## Proteome changes in human U2OS cells treated with the Keap1 polymerizing chimera EL133

EL133 is a bivalent molecule that carries two Keap1-binding ligands derived from bardoxolone. It is designed to cross-link separate Keap1 homodimers into insoluble polymers and so remove Keap1 from the soluble pool. Keap1 normally directs the transcription factor NRF2 to degradation, so losing it should switch on NRF2-driven antioxidant genes. Human U2OS osteosarcoma cells were treated with EL133 or DMSO vehicle for 20 hours, and the soluble proteins were measured by label-free mass spectrometry.

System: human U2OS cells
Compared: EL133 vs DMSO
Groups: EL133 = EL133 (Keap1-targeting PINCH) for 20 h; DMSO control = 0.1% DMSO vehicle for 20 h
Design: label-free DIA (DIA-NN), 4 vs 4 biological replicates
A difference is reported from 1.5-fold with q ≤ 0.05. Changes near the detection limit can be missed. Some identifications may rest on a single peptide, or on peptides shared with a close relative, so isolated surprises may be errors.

Of 6609 proteins tested, 70 were higher and 108 lower in “EL133” than in “DMSO control”.

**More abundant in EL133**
Heme oxygenase 1 (HMOX1): 190×, 4/4 agree; (Lyso)-N-acylphosphatidylethanolamine lipase (ABHD4): 3.8×, 4/4 agree; Cystine/glutamate transporter (SLC7A11): 3.8×, 4/4 agree; Nuclear receptor coactivator 4 (NCOA4): 3.6×, 4/4 agree; 5-aminolevulinate synthase, non-specific, mitochondrial (ALAS1): 3.2×, 4/4 agree; Sequestosome-1 (SQSTM1): 3.1×, 4/4 agree; Glutamate--cysteine ligase regulatory subunit (GCLM): 2.9×, 4/4 agree; Interferon-related developmental regulator 1 (IFRD1): 2.7×, 4/4 agree; Zinc finger and SCAN domain-containing protein 31 (ZSCAN31): 2.6×, 4/4 agree; Guanine nucleotide-binding protein G(I)/G(S)/G(O) subunit gamma-4 (GNG4): 2.5×, 4/4 agree; Cyclin-dependent kinase inhibitor 1 (CDKN1A): 2.5×, 4/4 agree; Discoidin domain-containing receptor 2 (DDR2): 2.4×, 4/4 agree; Sulfiredoxin-1 (SRXN1): 2.4×, 4/4 agree; Membrane-bound transcription factor site-1 protease (MBTPS1): 2.3×, 3/3 agree; RNA-binding protein 47 (RBM47): 2.3×, 4/4 agree; Sex comb on midleg-like protein 2 (SCML2): 2.2×, 4/4 agree.
G1/S-specific cyclin-D3 (CCND3): 2.2×, 4/4 agree; IQ calmodulin-binding motif-containing protein 1 (IQCB1): 2.2×, 2/2 agree; Neutrophil cytosol factor 2 (NCF2): 2.1×, 4/4 agree; Centrosomal protein POC5 (POC5): 2.1×, 4/4 agree; Protein AF1q (MLLT11): 2.1×, 4/4 agree; Probable RNA polymerase II nuclear localization protein SLC7A6OS (SLC7A6OS): 2.1×, 4/4 agree; Alpha-crystallin B chain (CRYAB): 2×, 4/4 agree; Nuclear protein 1 (NUPR1): 2×, 4/4 agree; Ethanolamine kinase 1 (ETNK1): 2×, 4/4 agree; Zinc finger and BTB domain-containing protein 21 (ZBTB21): 2×, 4/4 agree; Serine/threonine-protein kinase 17A (STK17A): 1.9×, 4/4 agree; Chloride intracellular channel protein 2 (CLIC2): 1.9×, 4/4 agree; Tripartite motif-containing protein 16 (TRIM16): 1.9×, 4/4 agree; ATP-dependent translocase ABCB1 (ABCB1): 1.9×, 4/4 agree; Heat shock protein beta-8 (HSPB8): 1.9×, 4/4 agree; Sestrin-2 (SESN2): 1.9×, 4/4 agree.
NADP-dependent malic enzyme (ME1): 1.9×, 4/4 agree; Rab11 family-interacting protein 2 (RAB11FIP2): 1.8×, 4/4 agree; MICOS complex subunit MIC10 (MICOS10): 1.8×, 4/4 agree; Mid1-interacting protein 1 (MID1IP1): 1.8×, 4/4 agree; Zinc finger protein 696 (ZNF696): 1.8×, 4/4 agree; Ras-related protein Rab-39B (RAB39B): 1.8×, 4/4 agree; Aldo-keto reductase family 1 member C3 (AKR1C3): 1.8×, 4/4 agree; Apolipoprotein E (APOE): 1.8×, 4/4 agree; Sperm protein associated with the nucleus on the X chromosome B1 (SPANXB1): 1.7×, 4/4 agree; DnaJ homolog subfamily B member 4 (DNAJB4): 1.7×, 4/4 agree; Cysteine-rich motor neuron 1 protein (CRIM1): 1.7×, 4/4 agree; Clusterin (CLU): 1.7×, 4/4 agree; Transcription regulator protein BACH1 (BACH1): 1.7×, 4/4 agree; Glycerol-3-phosphate acyltransferase 3 (GPAT3): 1.7×, 4/4 agree; CCN family member 2 (CCN2): 1.7×, 4/4 agree; Protein sel-1 homolog 3 (SEL1L3): 1.7×, 3/3 agree.
Claudin-12 (CLDN12): 1.7×, 4/4 agree; Eukaryotic translation initiation factor 4E-binding protein 1 (EIF4EBP1): 1.7×, 4/4 agree; Very low-density lipoprotein receptor (VLDLR): 1.6×, 4/4 agree; KATNB1-like protein 1 (KATNBL1): 1.6×, 4/4 agree; Microtubule-associated protein 2 (MAP2): 1.6×, 4/4 agree; BAG family molecular chaperone regulator 3 (BAG3): 1.6×, 4/4 agree; Guanine nucleotide exchange factor for Rab-3A (RAB3IL1): 1.6×, 4/4 agree; Liprin-beta-2 (PPFIBP2): 1.6×, 4/4 agree; Phosphoserine aminotransferase (PSAT1): 1.6×, 4/4 agree; DnaJ homolog subfamily A member 4 (DNAJA4): 1.6×, 4/4 agree; Cytochrome P450 4F11 (CYP4F11): 1.6×, 4/4 agree; AN1-type zinc finger protein 3 (ZFAND3): 1.6×, 4/4 agree; Protein NDRG1 (NDRG1): 1.6×, 4/4 agree; Membrane-associated phosphatidylinositol transfer protein 1 (PITPNM1): 1.5×, 4/4 agree; Receptor-type tyrosine-protein phosphatase F (PTPRF): 1.5×, 4/4 agree; Tax1-binding protein 1 (TAX1BP1): 1.5×, 4/4 agree.
Transcription factor MafG (MAFG): 1.5×, 4/4 agree; Neurofascin (NFASC): 1.5×, 4/4 agree; Transcription elongation factor 1 homolog (ELOF1): 1.5×, 4/4 agree; Neuron navigator 3 (NAV3): 1.5×, 4/4 agree; Heat shock protein HSP 90-alpha (HSP90AA1): 1.5×, 4/4 agree; Microtubule-associated protein 1A (MAP1A): 1.5×, 4/4 agree.

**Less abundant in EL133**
Atypical kinase COQ8B, mitochondrial (COQ8B): 3.5×, 4/4 agree; Fanconi anemia group A protein (FANCA): 3.4×, 3/3 agree; Zinc finger protein Rlf (RLF): 3×, 2/2 agree; Origin recognition complex subunit 6 (ORC6): 2.8×, 4/4 agree; Integrator complex assembly factor BRAT1 (BRAT1): 2.7×, 4/4 agree; DNA polymerase epsilon catalytic subunit A (POLE): 2.5×, 4/4 agree; Mitochondrial ribonuclease P catalytic subunit (PRORP): 2.4×, 4/4 agree; Cytochrome P450 2J2 (CYP2J2): 2.4×, 2/2 agree; Kelch-like protein 25 (KLHL25): 2.3×, 4/4 agree; Pleckstrin homology-like domain family A member 1 (PHLDA1): 2.3×, 4/4 agree; Condensin-2 complex subunit D3 (NCAPD3): 2.3×, 4/4 agree; Acyl-CoA 6-desaturase (FADS2): 2.3×, 4/4 agree; Mitochondrial tRNA methylthiotransferase CDK5RAP1 (CDK5RAP1): 2.3×, 4/4 agree; F-box/LRR-repeat protein 17 (FBXL17): 2.3×, 4/4 agree; Fanconi anemia group I protein (FANCI): 2.2×, 4/4 agree; Pleckstrin homology domain-containing family A member 7 (PLEKHA7): 2.2×, 3/3 agree; Centrosomal protein of 63 kDa (CEP63): 2.2×, 4/4 agree; DNA polymerase subunit gamma-1 (POLG): 2.2×, 4/4 agree; E3 ubiquitin-protein ligase UBR3 (UBR3): 2.2×, 4/4 agree; Cap-specific mRNA (nucleoside-2'-O-)-methyltransferase 2 (CMTR2): 2.2×, 4/4 agree; Formin-like protein 3 (FMNL3): 2.2×, 4/4 agree; Ectoderm-neural cortex protein 1 (ENC1): 2.2×, 4/4 agree; Fanconi anemia group D2 protein (FANCD2): 2.2×, 4/4 agree; Coiled-coil-helix-coiled-coil-helix domain-containing protein 5 (CHCHD5): 2.1×, 4/4 agree; Ran-binding protein 6 (RANBP6): 2.1×, 4/4 agree; Armadillo repeat-containing protein 6 (ARMC6): 2×, 3/3 agree.
Retinol dehydrogenase 10 (RDH10): 2×, 4/4 agree; Lanosterol 14-alpha demethylase (CYP51A1): 2×, 4/4 agree; Nuclear receptor subfamily 2 group C member 1 (NR2C1): 2×, 4/4 agree; CCN family member 3 (CCN3): 2×, 3/3 agree; Decapping and exoribonuclease protein (DXO): 2×, 4/4 agree; GTPase Era, mitochondrial (ERAL1): 1.9×, 4/4 agree; Folylpolyglutamate synthase, mitochondrial (FPGS): 1.9×, 3/3 agree; Tetratricopeptide repeat protein 27 (TTC27): 1.9×, 4/4 agree; Fanconi anemia group G protein (FANCG): 1.9×, 4/4 agree; Transmembrane protein 39B (TMEM39B): 1.9×, 2/2 agree; Fatty acid desaturase 3 (FADS3): 1.9×, 4/4 agree; GrpE protein homolog 2, mitochondrial (GRPEL2): 1.9×, 4/4 agree; Homeobox protein Meis1 (MEIS1): 1.9×, 4/4 agree; Probable helicase senataxin (SETX): 1.8×, 3/3 agree; Oxaloacetate tautomerase FAHD2B, mitochondrial (FAHD2B): 1.8×, 4/4 agree; TraB domain-containing protein (TRABD): 1.8×, 4/4 agree; Pre-B-cell leukemia transcription factor 1 (PBX1): 1.8×, 3/3 agree; Membrane-associated tyrosine- and threonine-specific cdc2-inhibitory kinase (PKMYT1): 1.8×, 4/4 agree; Zinc finger protein 462 (ZNF462): 1.8×, 4/4 agree; GON-4-like protein (GON4L): 1.8×, 4/4 agree; KH domain-containing, RNA-binding, signal transduction-associated protein 1 (KHDRBS1): 1.8×, 4/4 agree; Brefeldin A-inhibited guanine nucleotide-exchange protein 3 (ARFGEF3): 1.8×, 4/4 agree; WD and tetratricopeptide repeats protein 1 (WDTC1): 1.8×, 4/4 agree; 2'-5'-oligoadenylate synthase-like protein (OASL): 1.8×, 3/3 agree; Serine/threonine-protein kinase greatwall (MASTL): 1.8×, 4/4 agree; Ubiquitin carboxyl-terminal hydrolase 3 (USP3): 1.8×, 4/4 agree.
Zinc finger protein 503 (ZNF503): 1.8×, 3/3 agree; Integrin beta-8 (ITGB8): 1.7×, 4/4 agree; DNA polymerase subunit gamma-2 (POLG2): 1.7×, 4/4 agree; Leucine-rich repeat-containing protein 42 (LRRC42): 1.7×, 4/4 agree; Ubiquitin carboxyl-terminal hydrolase 1 (USP1): 1.7×, 4/4 agree; 5-cytosine rRNA methyltransferase NSUN4 (NSUN4): 1.7×, 4/4 agree; Proteinase-activated receptor 1 (F2R): 1.7×, 4/4 agree; Tonsoku-like protein (TONSL): 1.7×, 4/4 agree; ATP-dependent DNA helicase Q4 (RECQL4): 1.7×, 4/4 agree; NGFI-A-binding protein 1 (NAB1): 1.7×, 4/4 agree; Protein Smaug homolog 2 (SAMD4B): 1.7×, 4/4 agree; Transcription termination factor 4, mitochondrial (MTERF4): 1.7×, 4/4 agree; Spindle and kinetochore-associated protein 3 (SKA3): 1.7×, 4/4 agree; Threonine--tRNA ligase, mitochondrial (TARS2): 1.7×, 4/4 agree; Zinc finger MYM-type protein 4 (ZMYM4): 1.7×, 4/4 agree; Serine/threonine-protein kinase VRK2 (VRK2): 1.7×, 4/4 agree; Leucine-rich repeat neuronal protein 1 (LRRN1): 1.7×, 4/4 agree; PR domain zinc finger protein 10 (PRDM10): 1.7×, 4/4 agree; Ubiquitin carboxyl-terminal hydrolase 28 (USP28): 1.7×, 4/4 agree; Phosphatidylinositol 3,4,5-trisphosphate-dependent Rac exchanger 1 protein (PREX1): 1.6×, 4/4 agree; AP-5 complex subunit sigma-1 (AP5S1): 1.6×, 4/4 agree; Separin (ESPL1): 1.6×, 4/4 agree; Transforming growth factor beta-2 proprotein (TGFB2): 1.6×, 4/4 agree; 2'-5'-oligoadenylate synthase 3 (OAS3): 1.6×, 4/4 agree; Cip1-interacting zinc finger protein (CIZ1): 1.6×, 4/4 agree; Cytochrome c oxidase assembly factor 7 (COA7): 1.6×, 4/4 agree.
NUAK family SNF1-like kinase 1 (NUAK1): 1.6×, 2/2 agree; RecQ-like DNA helicase BLM (BLM): 1.6×, 4/4 agree; Bax inhibitor 1 (TMBIM6): 1.6×, 4/4 agree; Superoxide dismutase [Mn], mitochondrial (SOD2): 1.6×, 4/4 agree; Kelch-like ECH-associated protein 1 (KEAP1): 1.6×, 4/4 agree; Serine/threonine-protein kinase ATR (ATR): 1.6×, 4/4 agree; Endonuclease III-like protein 1 (NTHL1): 1.6×, 4/4 agree; Mediator of RNA polymerase II transcription subunit 23 (MED23): 1.6×, 4/4 agree; Nucleolar protein 9 (NOP9): 1.6×, 4/4 agree; Microtubule cross-linking factor 2 (MTCL2): 1.6×, 3/3 agree; CDK2-associated and cullin domain-containing protein 1 (CACUL1): 1.6×, 4/4 agree; Ras and Rab interactor 2 (RIN2): 1.6×, 3/3 agree; STAGA complex 65 subunit gamma (SUPT7L): 1.6×, 4/4 agree; Dehydrogenase/reductase SDR family member 2, mitochondrial (DHRS2): 1.6×, 4/4 agree; Probable arginine--tRNA ligase, mitochondrial (RARS2): 1.5×, 4/4 agree; Inactive tyrosine-protein kinase transmembrane receptor ROR1 (ROR1): 1.5×, 4/4 agree; ADP-ribosylation factor-like protein 4C (ARL4C): 1.5×, 4/4 agree; Dehydrogenase/reductase SDR family member 1 (DHRS1): 1.5×, 3/3 agree; Zinc finger MYM-type protein 2 (ZMYM2): 1.5×, 4/4 agree; Mitofusin-1 (MFN1): 1.5×, 4/4 agree; NACHT, LRR and PYD domains-containing protein 2 (NLRP2): 1.5×, 4/4 agree; Tensin-2 (TNS2): 1.5×, 4/4 agree; Acyl-CoA (8-3)-desaturase (FADS1): 1.5×, 4/4 agree; Thiosulfate sulfurtransferase (TST): 1.5×, 4/4 agree; Tyrosyl-DNA phosphodiesterase 2 (TDP2): 1.5×, 4/4 agree; Serine-protein kinase ATM (ATM): 1.5×, 4/4 agree.
Solute carrier organic anion transporter family member 2A1 (SLCO2A1): 1.5×, 4/4 agree; Protein CIP2A (CIP2A): 1.5×, 4/4 agree; Acyl-CoA dehydrogenase family member 10 (ACAD10): 1.5×, 4/4 agree; Dixin (DIXDC1): 1.5×, 3/3 agree.

Among the increases are NRF2 target genes: heme oxygenase 1, the cystine/glutamate antiporter SLC7A11, GCLM, sulfiredoxin and SQSTM1. Heme oxygenase 1 is barely detected in untreated cells, so its very large fold change is imprecise. Keap1 itself is modestly lower, and several Fanconi anemia pathway proteins (FANCA, FANCI, FANCD2) fall together with replication factors such as POLE and ORC6.